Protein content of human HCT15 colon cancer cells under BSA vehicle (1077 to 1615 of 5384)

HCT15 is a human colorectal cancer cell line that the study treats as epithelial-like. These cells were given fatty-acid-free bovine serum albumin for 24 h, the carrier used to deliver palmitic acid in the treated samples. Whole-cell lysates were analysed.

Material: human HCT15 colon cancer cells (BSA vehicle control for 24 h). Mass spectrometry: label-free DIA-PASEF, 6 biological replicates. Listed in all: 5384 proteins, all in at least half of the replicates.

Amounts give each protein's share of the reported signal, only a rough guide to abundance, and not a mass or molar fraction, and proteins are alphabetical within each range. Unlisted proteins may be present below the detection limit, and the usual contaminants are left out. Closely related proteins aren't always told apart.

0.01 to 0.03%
AARS1; ABCD3; ACAA2; ACAD9; ACADM; ACOX1; ACTL6A; ADAR; ADH5; ADK; AGPAT5; AGPS; AK3; AK6; ALDH3A2; ALDH7A1; ALG5; AMDHD2.
ANKHD1; ANKRD28; ANP32E; ANXA4; ANXA7; AP1G1; AP1M2; AP1S1; AP3B1; ARAF; ARF6; ARHGAP1; ARHGEF1; ARPC1A; ARPC5L; ATL3; ATP5F1D; ATP5F1E/ATP5F1EP2.
ATP5MK; ATP6V1C1; ATP6V1E1; ATXN2L; BAG2; BAX; BCCIP; BCL2L2; BCLAF1; BID; BPNT1; BYSL; C11orf98; C2CD5; CA2; CAMK2D; CASP3; CCAR1.
CCDC124; CCNA2; CCNB2; CCZ1B/CCZ1; CD47; CD63; CDC5L; CDC73; CDK9; CELF1; CHD1L; CHD4; CHERP; CIAPIN1; CIRBP; CISD1; CKMT1A; CLDN3.
CLIC4; CLINT1; CLIP1; CLNS1A; CLPX; CLTA; CMBL; CNN2; CNPY2; COASY; COLGALT1; COMT; COPE; COPS2; COPS3; COPS4; COPS6; CPNE1.
CPSF3; CPSF6; CPSF7; CRYZ; CSNK1A1; CSNK2A2; CSNK2B; CSRP1; CSTF1; CTPS1; CTTN; CUL3; CUL4B; CUTA; CYB5A; CYCS; DCK; DCTN1.
DCTPP1; DCUN1D5; DDX18; DDX19A; DDX42; DDX47; DDX49; DDX54; DECR1; DERL1; DHCR7; DHRS7; DHX16; DIABLO; DIAPH1; DIAPH2; DIMT1; DIS3.
DKC1; DLAT; DNAJA3; DNAJB1; DNAJB11; DNAJC9; DPP3; DR1; DRG2; DUSP12; DYNC1LI1; DYNC1LI2; DYNLL1; ECPAS; EDC4; EDF1; EFHD2; EHD1.
EIF2B1; EIF4B; ELAC2; ELMOD2; ELOB; ELOC; EMC10; EMC7; EMG1; EML4; EPHA2; ESD; EXOC8; EXOSC10; EXOSC9; FAM83G; FBXO3; FDFT1.
FKBP15; FKBP9; FLII; FUBP3; FXR2; G3BP2; GAK; GFM1; GFUS; GGCT; GLOD4; GMPPA; GNA11; GNAI2; GNPDA1; GOLGA5; GOLGB1; GORASP2.
GPS1; GPX8; GRPEL1; GRSF1; GTPBP4; H1-10; HAUS4; HBS1L; HDAC2; HDGFL2; HDHD5; HEATR1; HECTD1; HEXA; HINT1; HK1; HNRNPH3; HNRNPUL2.
HSD17B11; HSD17B4; HSPA14; HSPA4L; HSPBP1; HUWE1; ICAM1; IDH2; IDH3B; IFT25; IGBP1; IGF2BP2; IGF2BP3; IK; INPPL1; IPO11; ITGA2; ITGA3.
ITPRID2; KIF11; KIFC1; KRAS; KYAT3; LAD1; LAMB1; LAMTOR1; LAP3; LARS1; LGALS3; LGALS8; LIG1; LONP1; LSG1; LSR; LTA4H; LTN1.
LUC7L; LUC7L2; LYAR; MAGT1; MANF; MAP2K2; MARS1; MB21D2; MCCC2; ME1; ME2; METAP2; METTL13; MRPL1; MRPL12; MRPL19; MRPL22; MRPL4.
MRPS15; MTA2; MTAP; MTHFD1L; MTHFD2; MTO1; MTPN; MTREX; MYG1; MYH10; MYO18A; MYO6; NAA25; NAB2; NAE1; NAPA; NDUFA13; NDUFA4.
NDUFAF4; NDUFS7; NDUFV2; NELFA; NHLRC2; NHP2; NIBAN2; NIPSNAP1; NOB1; NOC2L; NOM1; NOP56; NOP58; NOP9; NSF; NTMT1; NUMA1; NUP107.
NUP133; NUP214; NUP50; OCIAD1; OGA; OGDH; OSBP; OTUB1; OXSR1; P3H1; PACSIN3; PAIP1; PAPSS1; PC; PCNP; PDCD5; PDE12; PDHX.
PDXK; PEPD; PES1; PFKFB2; PFKM; PGM2; PHF23; PIH1D1; PLIN3; PMM2; PMPCB; POLR2E; POLR3A; PPAN; PPFIBP1; PPIF; PPIG; PPIL4.
PPP1CB; PPP1R13L; PPP1R7; PRDX5; PRKAR1A; PRMT3; PRPSAP2; PSAP; PSMG1; PSMG2; PSPC1; PSPH; PTGES3; PTPN1; PTPN11; PUS1; QDPR; RAB1B.
RAB25; RABGGTB; RAD50; RAP1GDS1; RB1; RBBP5; RBM12; RBM17; RBM25; RBM27; RCN2; REEP5; REEP6; RELA; RER1; RFC4; RFC5; RNPS1.
RO60; ROCK2; RPA1; RPIA; RPS6KA1; RRP12; RTN3; RTRAF; RWDD4; S100A10; SACM1L; SAE1; SAR1B; SART3; SCARB1; SCARB2; SDC1; SDHA.
SDHD; SEC23B; SEC23IP; SEC63; SF3B6; SH3BP4; SH3GL1; SHROOM3; SHTN1; SLC25A1; SLC25A13; SLC27A2; SLC35A4; SLC35B2; SLC39A14; SLC7A1; SLIRP; SLMAP.
SMARCB1; SMARCC1; SMC3; SMS; SMU1; SNRNP40; SNU13; SNX5; SON; SORD; SPINT1; SPINT2; SRI; SRP54; SRP72; SRP9; SRPRB; SRRM1.
SRSF11; SRSF4; SSBP1; STAP2; STAU1; STK24; STK26; STUB1; STX4; SUCLA2; SUCLG1; SUPT6H; SWAP70; TBC1D4; TEX264; TFDP1; THOP1; TIAL1.
TICAM2; TIGAR; TIMM23; TJP2; TM9SF3; TM9SF4; TMA7; TMCO1; TMED2; TMEM167A; TMEM201; TMX2; TMX3; TOMM22; TOMM34; TOP2A; TPD52; TPP2.
TRIM25; TRMT10C; TRMT2A; TRMT6; TTF2; TUBB2B; TUBGCP2; TUBGCP4; TXLNG; TXNDC17; TYMS; U2SURP; UBE2E2; UBE2M; UBE2O; UBR4; UBXN1; UCHL3.
UCHL5; UGDH; UQCRFS1; URB2; UTP20; VAPB; VAT1; VSNL1; VTA1; WAPL; WASHC5; WBP11; WDR11; WDR18; WDR46; WDR5; XPO5; XPOT.
XRN2; YTHDF2; ZC3H11A; ZC3H14; ZCCHC8; ZNF622; ZNRD2.

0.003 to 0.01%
AAAS; ABHD14B; AKAP1; ARID2; BUD31; CERS2; CMTR1; CRKL; DAZAP1; DCTN2; DDAH1; DDX56; DLD; EIF2B5; ENSA.
GRWD1; LARP4; LIMA1; MAP2K4; MRPS28; MTA1; NCAPH; NDUFAF2; NIFK; NNT; NOC3L; PMPCA; PPME1; PPP5C; PRKAA1.
PRP4K; PSMF1; PTK7; QNG1; SEC13; SMAP1; SUGT1; TCERG1; TKFC; TOMM70; TRIP12; TXLNA; UBE2S; UFL1; UROD.
VBP1.